Title: Drosophila melanogaster CG2807 (CG2807, isoform A)

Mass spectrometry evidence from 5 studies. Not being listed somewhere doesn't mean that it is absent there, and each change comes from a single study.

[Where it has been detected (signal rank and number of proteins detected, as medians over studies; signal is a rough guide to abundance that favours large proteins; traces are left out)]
* S2R+ cells | #610 of 4200 (1 study)
* head | #1600 of 5300 (1 study)
* whole body | #1800 of 3100 (1 study)

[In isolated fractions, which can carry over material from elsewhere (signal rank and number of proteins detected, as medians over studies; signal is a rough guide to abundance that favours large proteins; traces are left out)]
* embryo, nucleus | #380 of 3600 (1 study)
* S2 cells, lipid droplets | #1100 of 4100 (1 study)